**Catechol O-methyltransferase (Comt), Rattus norvegicus**

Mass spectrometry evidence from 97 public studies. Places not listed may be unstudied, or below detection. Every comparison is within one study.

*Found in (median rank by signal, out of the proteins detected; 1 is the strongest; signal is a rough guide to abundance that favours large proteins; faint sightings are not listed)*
liver  no. 52 of 3300 (13 studies, middle half 37 to 69)
primary hepatocytes  no. 53 of 2200 (1 study)
kidney tubules  no. 170 of 5900 (1 study)
liver microtissues  no. 71 of 880 (1 study)
kidney  no. 150 of 4000 (6 studies, 83 to 310)
glomerulus  no. 360 of 6200 (1 study)
NR8383 cells  no. 330 of 3700 (2 studies, 280 to 390)
INS-1E cells  no. 450 of 6300 (2 studies, 440 to 460)
INS-1 832/13 cells  no. 330 of 3200 (1 study)
thymus  no. 480 of 3800 (1 study)
NR8383 macrophages  no. 290 of 1300 (1 study)
R28 cells  no. 580 of 4200 (1 study)
lung  no. 720 of 5100 (3 studies, 580 to 1000)
PC12 cells  no. 610 of 3600 (3 studies, 350 to 960)
urine  no. 480 of 1900 (1 study)
oligodendrocyte precursor cells  no. 700 of 3400 (1 study)
colon  no. 520 of 1800 (1 study)
right atrium  no. 930 of 5700 (1 study)
INS-1 cells  no. 880 of 5000 (1 study)
spleen  no. 640 of 2600 (1 study)
trigeminal ganglion  no. 870 of 4800 (1 study)
left atrium  no. 950 of 5600 (1 study)
prostate  no. 810 of 3900 (1 study)
bronchoalveolar lavage fluid  no. 440 of 1100 (1 study)
Sertoli cells  no. 960 of 4400 (1 study)
cerebellar white matter  no. 1000 of 4900 (1 study)
heart primordium  no. 1300 of 7200 (1 study)
ependymal cells  no. 530 of 1100 (1 study)
left ventricle  no. 1200 of 5400 (1 study)
muscle  no. 620 of 1400 (1 study)
right ventricle  no. 1200 of 5300 (1 study)
neurointermediate lobe of pituitary  no. 1400 of 7400 (2 studies, 1300 to 1500)
skin  no. 460 of 780 (1 study)
submandibular gland  no. 1200 of 4700 (1 study)
heart  no. 1200 of 4200 (9 studies, middle half 1100 to 1600)
cerebellum molecular layer  no. 1300 of 5100 (1 study)
blood  no. 680 of 1400 (1 study)
lateral septum  no. 1200 of 3800 (1 study)
nucleus accumbens  no. 1400 of 5900 (2 studies, 690 to 2200)
primitive heart tube  no. 1600 of 7100 (1 study)
spinal cord  no. 1500 of 5500 (4 studies, 790 to 2300)
atrial cardiomyocytes  no. 1300 of 4400 (1 study)
bone marrow mesenchymal stromal cells  no. 1700 of 7300 (1 study)
spermatocytes  no. 1300 of 4300 (1 study)
heart ventricle  no. 960 of 2100 (1 study)
cochlea  no. 950 of 2000 (1 study)
astrocytes  no. 1000 of 2200 (2 studies, 230 to 1800)
skeletal muscle  no. 1200 of 2600 (2 studies, 990 to 1300)
heart left ventricle  no. 1300 of 3300 (4 studies, 870 to 1800)
cardiomyocyte-neuron co-culture  no. 1200 of 2500 (1 study)
cerebral cortex  no. 1500 of 3900 (1 study)
testis  no. 1300 of 3000 (4 studies, 880 to 2100)
cardiomyocytes  no. 1600 of 4000 (3 studies, 1200 to 1800)
cardiac fibroblasts  no. 1400 of 2800 (1 study)
cultured neuronal cells  no. 2000 of 6300 (1 study)
brain  no. 1400 of 2800 (7 studies, 1000 to 2000)
cortical neurons  no. 1800 of 4700 (1 study)
medial prefrontal cortex  no. 1800 of 4500 (1 study)
hippocampus  no. 1800 of 4400 (9 studies, middle half 1700 to 2100)
neocortex  no. 1600 of 3300 (1 study)
spermatids  no. 1900 of 4200 (1 study)
ovary  no. 1500 of 2400 (1 study)
medial amygdala  no. 2200 of 4500 (1 study)
frontal cortex  no. 2500 of 5800 (2 studies, 2200 to 2800)
RCS cells  no. 2200 of 3400 (1 study)

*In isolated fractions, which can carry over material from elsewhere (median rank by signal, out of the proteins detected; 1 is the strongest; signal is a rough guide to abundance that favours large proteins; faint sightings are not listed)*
outer renal cortex, depleted of abundant proteins  no. 33 of 1500 (1 study)
juxtamedullary renal cortex, depleted of abundant proteins  no. 44 of 1500 (1 study)
INS-1E cells, cytoplasm  no. 250 of 6800 (1 study)
primary hepatocytes, culture medium  no. 84 of 720 (1 study)
liver, microsomes  no. 280 of 5400 (1 study)
NR8383 cells, culture medium  no. 160 of 780 (1 study)
L6 myoblasts, membranes  no. 1100 of 6200 (1 study)
INS-1E cells, membranes  no. 1400 of 9300 (1 study)
brain, synaptic vesicles  no. 850 of 3200 (1 study)

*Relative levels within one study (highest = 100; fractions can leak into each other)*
liver 100, kidney 40, lung 5, spleen 4, down to testis 1
kidney 100, lung 11, skeletal muscle 7, testis 5
liver 100, kidney 52, brain 4, testis 4
fractions of INS-1E cells: cytoplasm 100, whole 42, membranes 9, nucleus 3

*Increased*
MCAO with 7 days reperfusion vs sham [right cerebral cortex of adult rats]: 1.9x (n=4)

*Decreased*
3 days of differentiation vs undifferentiated myoblasts [membrane-enriched fraction of rat L6 myoblast cell line differentiated into myotubes]: 1.4x (n=3)
7-day myotubes vs undifferentiated myoblasts [membrane-enriched fraction of rat L6 myoblast cell line differentiated into myotubes]: 1.6x (n=3)

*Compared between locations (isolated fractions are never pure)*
brain vs liver [Rattus norvegicus]: 21x lower (n=3)
C6 glioma cells vs astrocytes [Rattus norvegicus]: quantified only in Astrocytes alone (n=11)
defect callus with scaffold vs contralateral bone, non-diabetic rats, 21 days [femoral bone tissue of rats]: 1.5x higher (n=4)
cytoplasm vs total lysate [Rattus norvegicus INS-1E cells]: 1.7x higher (n=3)
membrane fraction vs total lysate [Rattus norvegicus INS-1E cells]: 5.1x lower (n=3)
nucleus vs total lysate [Rattus norvegicus INS-1E cells]: 13x lower (n=3)
kidney vs lung [Rattus norvegicus]: 8.4x higher (n=8, technical repeats)
kidney vs liver [Rattus norvegicus]: 1.9x lower (n=3)
tubules vs glomeruli, after ex vivo perifusion [Rattus norvegicus]: 2.9x higher (n=3)
liver vs brain [Rattus norvegicus]: 54x higher (n=8, technical repeats)
lung vs kidney [Rattus norvegicus]: 9.7x lower (n=4)
skeletal muscle vs liver, both fresh frozen [Rattus norvegicus]: 43x lower (n=4)
leg muscle vs kidney [Rattus norvegicus]: 13x lower (n=4)
testis vs liver, both fresh frozen [Rattus norvegicus]: 58x lower (n=4)
testis vs kidney [Rattus norvegicus]: 21x lower (n=4)
testis vs liver [Rattus norvegicus]: 26x lower (n=3)